# Cavia porcellus GBE1, Uncharacterized protein

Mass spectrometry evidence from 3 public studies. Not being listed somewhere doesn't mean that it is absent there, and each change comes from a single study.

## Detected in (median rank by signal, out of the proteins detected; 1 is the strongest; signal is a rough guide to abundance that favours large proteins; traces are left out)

- retina [#920 of 6600 (1 study)]
- choroid [#1400 of 6700 (1 study)]
- cochlea [#630 of 1300 (1 study)]
- sclera [#1800 of 6100 (1 study)]

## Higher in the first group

- aortic constriction plus isoproterenol heart failure vs sham control, in left ventricle free wall of guinea pig hearts: 1.4-fold (n=4)